**Atp6v1a, V-type proton ATPase catalytic subunit A, Rattus norvegicus**

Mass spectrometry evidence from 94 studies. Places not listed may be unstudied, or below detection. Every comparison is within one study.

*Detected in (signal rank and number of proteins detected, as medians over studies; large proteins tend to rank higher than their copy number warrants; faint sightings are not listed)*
  medial amygdala | no. 50 of 4500 (1 study)
  hippocampus | no. 50 of 4200 (10 studies, middle half 45 to 68)
  frontal cortex | no. 72 of 5800 (2 studies)
  neocortex | no. 66 of 3300 (1 study)
  visual cortex | no. 51 of 1900 (1 study)
  nucleus accumbens | no. 96 of 5900 (2 studies, 86 to 110)
  NR8383 cells | no. 100 of 6000 (1 study)
  medial prefrontal cortex | no. 92 of 4500 (1 study)
  cortical neurons | no. 86 of 3300 (2 studies, 61 to 110)
  kidney tubules | no. 130 of 5900 (1 study)
  INS-1 cells | no. 120 of 5000 (1 study)
  brain | no. 100 of 3300 (5 studies, 28 to 230)
  neurointermediate lobe of pituitary | no. 160 of 7400 (2 studies, 110 to 210)
  cerebellum molecular layer | no. 140 of 5100 (1 study)
  kidney | no. 160 of 6200 (4 studies, 150 to 180)
  spinal dorsal horn | no. 83 of 1700 (1 study)
  cultured neuronal cells | no. 160 of 6300 (1 study)
  cerebellar white matter | no. 150 of 4900 (1 study)
  cerebral cortex | no. 160 of 3900 (1 study)
  spinal cord | no. 220 of 6700 (2 studies, 170 to 260)
  retina | no. 52 of 350 (1 study)
  INS-1E cells | no. 230 of 6300 (2 studies, 140 to 320)
  glomerulus | no. 240 of 6200 (1 study)
  oligodendrocyte precursor cells | no. 190 of 3400 (1 study)
  biotube graft | no. 140 of 1600 (1 study)
  R28 cells | no. 230 of 4200 (1 study)
  Sertoli cells | no. 250 of 4400 (1 study)
  PC12 cells | no. 260 of 3700 (2 studies, 200 to 310)
  spermatids | no. 370 of 4200 (1 study)
  cardiomyocyte-neuron co-culture | no. 290 of 2500 (1 study)
  spermatocytes | no. 390 of 4300 (1 study)
  cochlea | no. 340 of 2000 (1 study)
  prostate | no. 460 of 3900 (1 study)
  cardiac fibroblasts | no. 420 of 2800 (1 study)
  urine | no. 350 of 1900 (1 study)
  thymus | no. 500 of 3800 (1 study)
  cardiomyocytes | no. 540 of 4000 (3 studies, 290 to 1000)
  right atrium | no. 660 of 5700 (1 study)
  lung | no. 770 of 7600 (2 studies, 750 to 800)
  trigeminal ganglion | no. 620 of 4800 (1 study)
  left atrium | no. 690 of 5600 (1 study)
  heart primordium | no. 800 of 7200 (1 study)
  primitive heart tube | no. 800 of 7100 (1 study)
  bone marrow mesenchymal stromal cells | no. 810 of 7300 (1 study)
  RCS cells | no. 570 of 3400 (1 study)
  testis | no. 670 of 4400 (2 studies, 660 to 680)
  left ventricle | no. 750 of 5400 (1 study)
  submandibular gland | no. 710 of 4700 (1 study)
  right ventricle | no. 780 of 5300 (1 study)
  skin | no. 310 of 780 (1 study)
  ependymal cells | no. 410 of 1100 (1 study)
  atrial cardiomyocytes | no. 990 of 4400 (1 study)
  liver | no. 970 of 3500 (9 studies, middle half 670 to 1100)
  skeletal muscle | no. 960 of 3400 (1 study)
  heart | no. 1100 of 4200 (9 studies, middle half 920 to 1200)
  colon | no. 700 of 1800 (1 study)
  astrocytes | no. 1000 of 3700 (1 study)
  heart left ventricle | no. 980 of 3300 (4 studies, 760 to 1400)
  ovary | no. 990 of 2400 (1 study)
  primary hepatocytes | no. 1400 of 2200 (1 study)

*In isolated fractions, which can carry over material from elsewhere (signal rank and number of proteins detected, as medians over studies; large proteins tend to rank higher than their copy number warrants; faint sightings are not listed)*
  hippocampus, synaptoneurosomes | no. 16 of 3800 (1 study)
  brain, synaptic vesicles | no. 14 of 2300 (2 studies, 13 to 16)
  hippocampus, synaptosomes | no. 28 of 2100 (1 study)
  striatum, membranes | no. 40 of 2400 (1 study)
  frontal cortex, synaptosomes | no. 71 of 6700 (1 study)
  INS-1E cells, cytoplasm | no. 200 of 6800 (1 study)
  INS-1E cells, nucleus | no. 310 of 9300 (1 study)
  cardiomyocytes, membranes and myofilaments | no. 170 of 1500 (1 study)
  outer renal cortex, depleted of abundant proteins | no. 170 of 1500 (1 study)
  juxtamedullary renal cortex, depleted of abundant proteins | no. 200 of 1500 (1 study)
  cultured neuronal cells, culture medium | no. 290 of 2900 (1 study)
  INS-1E cells, membranes | no. 540 of 9300 (1 study)
  L6 myoblasts, membranes | no. 1600 of 6200 (1 study)
  liver, microsomes | no. 1600 of 5400 (1 study)

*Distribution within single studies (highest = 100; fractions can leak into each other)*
  kidney 100, testis 15, lung 13, skeletal muscle 9
  brain 100, kidney 79, testis 17, liver 11
  fractions of INS-1E cells: cytoplasm 100, nucleus 90, whole 52, membranes 31

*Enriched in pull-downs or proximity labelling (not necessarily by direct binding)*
  anti-AKAP2 immunoprecipitations from primary rat cardiac fibroblasts; AKAP2 immunoprecipitation vs control IgG: 110× (n=3)

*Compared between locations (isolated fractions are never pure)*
  Rattus norvegicus brain; synaptic vesicle fraction vs synaptosome fraction: 9.1× higher (n=3)
  Rattus norvegicus; brain vs liver: 9.1× higher (n=3)
  Rattus norvegicus INS-1E cells; membrane fraction vs total lysate: 2× lower (n=3)
  Rattus norvegicus INS-1E cells; nucleus vs total lysate: 1.6× higher (n=3)
  Rattus norvegicus; kidney vs liver: 7.1× higher (n=3)
  Rattus norvegicus; tubules vs glomeruli, after ex vivo perifusion: 2.6× higher (n=3)
  Rattus norvegicus; lung vs kidney: 8.4× lower (n=4)
  Rattus norvegicus; leg muscle vs kidney: 9.7× lower (n=4)
  Rattus norvegicus; testis vs kidney: 6.6× lower (n=4)
  Rattus norvegicus; testis vs liver: 1.6× higher (n=3)